## OsJ_36694 (adenine phosphoribosyltransferase) in Oryza sativa

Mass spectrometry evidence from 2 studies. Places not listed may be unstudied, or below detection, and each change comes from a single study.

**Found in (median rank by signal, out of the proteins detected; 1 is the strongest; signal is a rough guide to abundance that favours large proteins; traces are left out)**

- leaf | #1200 of 7700 (2 studies, 1200 to 1300)
- seed | #2500 of 6000 (1 study)

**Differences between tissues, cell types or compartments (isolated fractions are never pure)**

- seed vs leaf — Oryza sativa — 2.4-fold lower (n=3)